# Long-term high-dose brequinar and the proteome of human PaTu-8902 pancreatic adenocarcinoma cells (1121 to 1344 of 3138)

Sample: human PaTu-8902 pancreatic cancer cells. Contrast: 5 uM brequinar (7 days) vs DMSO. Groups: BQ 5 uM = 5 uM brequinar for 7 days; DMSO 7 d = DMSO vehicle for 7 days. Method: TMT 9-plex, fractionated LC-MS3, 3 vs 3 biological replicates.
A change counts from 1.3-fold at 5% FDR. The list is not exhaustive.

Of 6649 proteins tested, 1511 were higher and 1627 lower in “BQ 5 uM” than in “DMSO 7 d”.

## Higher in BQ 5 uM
• PTP4A1	1.7×, 3/3 agree
• ING1	1.7×, 3/3 agree
• CCDC90B	1.7×, 3/3 agree
• BAZ2B	1.7×, 3/3 agree
• NAE1	1.7×, 3/3 agree
• ECH1	1.7×, 3/3 agree
• ZRANB2	1.7×, 3/3 agree
• SETD1B	1.7×, 3/3 agree
• CADM4	1.7×, 3/3 agree
• PDHA1	1.7×, 3/3 agree
• JUN	1.7×, 3/3 agree
• TRMT61A	1.7×, 3/3 agree
• NIBAN1	1.7×, 3/3 agree
• IRF9	1.7×, 3/3 agree
• FAHD2A	1.7×, 3/3 agree
• LSM14A	1.7×, 3/3 agree
• ATG9A	1.7×, 3/3 agree
• GLA	1.7×, 3/3 agree
• AGK	1.7×, 3/3 agree
• RTCB	1.7×, 3/3 agree
• ZPR1	1.7×, 3/3 agree
• RALA	1.7×, 3/3 agree
• TK2	1.7×, 3/3 agree
• CDC42EP1	1.7×, 3/3 agree
• HMGB1	1.7×, 3/3 agree
• CLK1	1.7×, 3/3 agree
• LAMB3	1.7×, 3/3 agree
• CTNNB1	1.7×, 3/3 agree
• BTAF1	1.7×, 3/3 agree
• STS	1.7×, 3/3 agree
• RMND5A	1.7×, 3/3 agree
• NECTIN4	1.7×, 3/3 agree
• MCCC1	1.7×, 3/3 agree
• CRELD1	1.7×, 3/3 agree
• GNPTAB	1.7×, 3/3 agree
• VDAC1	1.7×, 3/3 agree
• IFT20	1.7×, 3/3 agree
• MTFR2	1.7×, 3/3 agree
• PARD6B	1.7×, 3/3 agree
• CCN1	1.7×, 3/3 agree
• RNASEH2A	1.7×, 3/3 agree
• BCL9L	1.7×, 3/3 agree
• DDT	1.7×, 3/3 agree
• FAF2	1.7×, 3/3 agree
• AK2	1.7×, 3/3 agree
• AASS	1.7×, 3/3 agree
• GOLGA5	1.7×, 3/3 agree
• ETFA	1.7×, 3/3 agree
• SLC35A1	1.7×, 3/3 agree
• DNAJC8	1.7×, 3/3 agree
• UBE2H	1.7×, 3/3 agree
• BCAT2	1.7×, 3/3 agree
• TSPAN15	1.7×, 3/3 agree
• SYT17	1.7×, 3/3 agree
• SMPD2	1.7×, 3/3 agree
• ERICH1	1.7×, 3/3 agree
• RTRAF	1.7×, 3/3 agree
• RAB11A	1.7×, 3/3 agree
• FXN	1.7×, 3/3 agree
• STX12	1.7×, 3/3 agree
• DLST	1.7×, 3/3 agree
• SRC	1.7×, 3/3 agree
• TLK2	1.7×, 3/3 agree
• HJURP	1.7×, 3/3 agree
• NIPSNAP1	1.7×, 3/3 agree
• ESYT2	1.7×, 3/3 agree
• SLC1A3	1.7×, 3/3 agree
• DCUN1D1	1.7×, 3/3 agree
• APEX1	1.7×, 3/3 agree
• PTPN2	1.7×, 3/3 agree
• PTGR1	1.7×, 3/3 agree
• FLOT1	1.7×, 3/3 agree
• PDP1	1.7×, 3/3 agree
• WLS	1.7×, 3/3 agree
• SLCO1B3	1.7×, 3/3 agree
• IMPA1	1.7×, 3/3 agree
• GALK2	1.7×, 3/3 agree
• NSF	1.7×, 3/3 agree
• TGIF1	1.7×, 3/3 agree
• LACTB2	1.7×, 3/3 agree
• CDIPT	1.7×, 3/3 agree
• LRRC1	1.7×, 3/3 agree
• CCDC51	1.7×, 3/3 agree
• AIFM1	1.7×, 3/3 agree
• STAMBP	1.7×, 3/3 agree
• KHDC4	1.7×, 3/3 agree
• CD63	1.6×, 3/3 agree
• TRMT6	1.6×, 3/3 agree
• GDAP1	1.6×, 3/3 agree
• CCND3	1.6×, 3/3 agree
• KGD4	1.6×, 3/3 agree
• MED10	1.6×, 3/3 agree
• GMPS	1.6×, 3/3 agree
• P4HA1	1.6×, 3/3 agree
• CGRRF1	1.6×, 3/3 agree
• WDR13	1.6×, 3/3 agree
• ARIH1	1.6×, 3/3 agree
• RTCA	1.6×, 3/3 agree
• CHD1L	1.6×, 3/3 agree
• CTSB	1.6×, 3/3 agree
• TSN	1.6×, 3/3 agree
• LTA4H	1.6×, 3/3 agree
• RPA1	1.6×, 3/3 agree
• LUC7L3	1.6×, 3/3 agree
• ACYP2	1.6×, 3/3 agree
• SSX2IP	1.6×, 3/3 agree
• ITPR2	1.6×, 3/3 agree
• RAB9A	1.6×, 3/3 agree
• RIGI	1.6×, 3/3 agree
• ABCC4	1.6×, 3/3 agree
• TNFRSF10B	1.6×, 3/3 agree
• CNNM2	1.6×, 3/3 agree

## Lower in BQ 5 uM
• METTL2A	1.8×, 3/3 agree
• KLC1	1.8×, 3/3 agree
• CHMP3	1.8×, 3/3 agree
• RPL36	1.8×, 3/3 agree
• AIF1L	1.8×, 3/3 agree
• ABCE1	1.8×, 3/3 agree
• FOXJ1	1.8×, 3/3 agree
• EFHD2	1.8×, 3/3 agree
• GPR108	1.8×, 3/3 agree
• HAUS4	1.8×, 3/3 agree
• CEP55	1.8×, 3/3 agree
• RPL15	1.8×, 3/3 agree
• PRPF6	1.8×, 3/3 agree
• INPP5D	1.8×, 3/3 agree
• DVL2	1.8×, 3/3 agree
• MSMO1	1.8×, 3/3 agree
• RNF185	1.8×, 3/3 agree
• COL27A1	1.8×, 3/3 agree
• CTPS1	1.8×, 3/3 agree
• DNAJB6	1.8×, 3/3 agree
• LGALS1	1.8×, 3/3 agree
• TPT1	1.8×, 3/3 agree
• PLCG1	1.8×, 3/3 agree
• ZNF317	1.8×, 3/3 agree
• PFN2	1.8×, 3/3 agree
• PEX19	1.8×, 3/3 agree
• DBI	1.8×, 3/3 agree
• ITFG1	1.8×, 3/3 agree
• IL20RA	1.8×, 3/3 agree
• BZW1	1.8×, 3/3 agree
• AP1G2	1.8×, 3/3 agree
• CYBA	1.8×, 3/3 agree
• OLA1	1.8×, 3/3 agree
• ZNF593	1.8×, 3/3 agree
• ZNF654	1.8×, 3/3 agree
• BCL7C	1.8×, 3/3 agree
• TBC1D5	1.8×, 3/3 agree
• PNKP	1.8×, 3/3 agree
• NAA16	1.8×, 3/3 agree
• PARP4	1.8×, 3/3 agree
• PHF20L1	1.8×, 3/3 agree
• GPS2	1.8×, 3/3 agree
• TOP3B	1.8×, 3/3 agree
• TSC2	1.8×, 3/3 agree
• CINP	1.8×, 3/3 agree
• LASP1	1.8×, 3/3 agree
• BABAM2	1.8×, 3/3 agree
• SHC1	1.8×, 3/3 agree
• RARS2	1.8×, 3/3 agree
• JPH1	1.8×, 3/3 agree
• KIF3B	1.8×, 3/3 agree
• SDHA	1.8×, 3/3 agree
• PTPRF	1.8×, 3/3 agree
• RPL37A	1.8×, 3/3 agree
• AFG2B	1.8×, 3/3 agree
• UFC1	1.8×, 3/3 agree
• FAT1	1.8×, 3/3 agree
• SEPTIN9	1.8×, 3/3 agree
• NUF2	1.8×, 3/3 agree
• QSOX1	1.8×, 3/3 agree
• QARS1	1.8×, 3/3 agree
• NEPRO	1.8×, 3/3 agree
• KIF21A	1.8×, 3/3 agree
• PEAR1	1.8×, 3/3 agree
• MGMT	1.8×, 3/3 agree
• NOP2	1.8×, 3/3 agree
• NBR1	1.8×, 3/3 agree
• GPT2	1.7×, 3/3 agree
• BOP1	1.7×, 3/3 agree
• ELP3	1.7×, 3/3 agree
• STEAP1	1.7×, 3/3 agree
• APEX2	1.7×, 3/3 agree
• NMT1	1.7×, 3/3 agree
• PTK2B	1.7×, 3/3 agree
• SLC1A5	1.7×, 3/3 agree
• KMT2C	1.7×, 3/3 agree
• TENT4A	1.7×, 3/3 agree
• CALM1	1.7×, 3/3 agree
• APC	1.7×, 3/3 agree
• KNOP1	1.7×, 3/3 agree
• MAP4K4	1.7×, 3/3 agree
• DBNL	1.7×, 3/3 agree
• WRN	1.7×, 3/3 agree
• ZNF106	1.7×, 3/3 agree
• BCAR3	1.7×, 3/3 agree
• SKA1	1.7×, 3/3 agree
• ZDHHC23	1.7×, 3/3 agree
• HMGN3	1.7×, 3/3 agree
• EEF1A2	1.7×, 3/3 agree
• NAA35	1.7×, 3/3 agree
• MAP2K7	1.7×, 3/3 agree
• ZNF823	1.7×, 3/3 agree
• DAG1	1.7×, 3/3 agree
• SH2D3A	1.7×, 3/3 agree
• RPL29	1.7×, 3/3 agree
• AZI2	1.7×, 3/3 agree
• PAWR	1.7×, 3/3 agree
• PTPN14	1.7×, 3/3 agree
• RCBTB2	1.7×, 3/3 agree
• PTPRJ	1.7×, 3/3 agree
• TICRR	1.7×, 3/3 agree
• NEDD4L	1.7×, 3/3 agree
• GLG1	1.7×, 3/3 agree
• UAP1	1.7×, 3/3 agree
• ADISSP	1.7×, 3/3 agree
• BEND3	1.7×, 3/3 agree
• ANO1	1.7×, 3/3 agree
• KCTD17	1.7×, 3/3 agree
• TGFBR2	1.7×, 3/3 agree
• NDUFAF4	1.7×, 3/3 agree
• PI4K2B	1.7×, 3/3 agree
• COMMD2	1.7×, 3/3 agree